Title: Drosophila melanogaster Cylindromatosis, isoform D (CYLD)

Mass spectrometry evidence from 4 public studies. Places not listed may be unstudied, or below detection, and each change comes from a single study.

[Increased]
• salm knockdown vs wild type [indirect flight muscles of adult Drosophila melanogaster]: 2.4x (n=2)

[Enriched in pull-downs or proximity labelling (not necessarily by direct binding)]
• anti-BRP immunoprecipitation vs IgG control [immunoprecipitates from synaptosome preparations of adult Drosophila melanogaster heads]: 22x (n=4)
• MIM-Emerald pull-down vs yw control pull-down [anti-GFP pull-downs from salivary glands of third instar Drosophila melanogaster larvae]: 3.5x (n=4)
• Cmb:GFP with GFP nanobody-TurboID vs flies without Cmb:GFP [streptavidin pull-downs from testes lysates of Drosophila expressing GFP nanobody-TurboID]: 12x (n=3)